Title: b4 (Protein B4), Xenopus laevis

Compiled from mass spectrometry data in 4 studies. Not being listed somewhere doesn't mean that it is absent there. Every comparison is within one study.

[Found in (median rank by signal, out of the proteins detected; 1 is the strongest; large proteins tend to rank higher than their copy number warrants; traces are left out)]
• oocytes	rank 1600 of 5100 (1 study)

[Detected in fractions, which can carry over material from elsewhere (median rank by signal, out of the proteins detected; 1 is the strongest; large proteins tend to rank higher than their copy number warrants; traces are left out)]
• egg extract, chromatin	rank 170 of 1100 (2 studies, 160 to 180)

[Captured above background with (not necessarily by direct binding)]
• DNA beads vs control [DNA-bead pull-downs from Xenopus laevis egg extract]: 12-fold (n=4)